== MB (Myoglobin), Bos taurus ==

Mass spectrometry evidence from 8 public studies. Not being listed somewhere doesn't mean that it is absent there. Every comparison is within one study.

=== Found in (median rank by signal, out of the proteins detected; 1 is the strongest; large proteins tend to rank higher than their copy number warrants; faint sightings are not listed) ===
foodcrust: #9 of 230 (1 study)
skeletal muscle: #29 of 580 (2 studies, 14 to 44)
longissimus thoracis muscle: #33 of 600 (1 study)
vitreous humor: #81 of 1200 (1 study)
submandibular gland: #770 of 3100 (1 study)

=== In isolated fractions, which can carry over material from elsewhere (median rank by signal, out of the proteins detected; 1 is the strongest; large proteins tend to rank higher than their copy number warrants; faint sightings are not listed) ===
bone, guanidine HCl extract: #19 of 620 (1 study)
bone, hydroxylamine extract: #18 of 410 (1 study)
bone, hydroxylamine extract of residue: #31 of 290 (1 study)
heart, mitochondria: #230 of 3500 (1 study)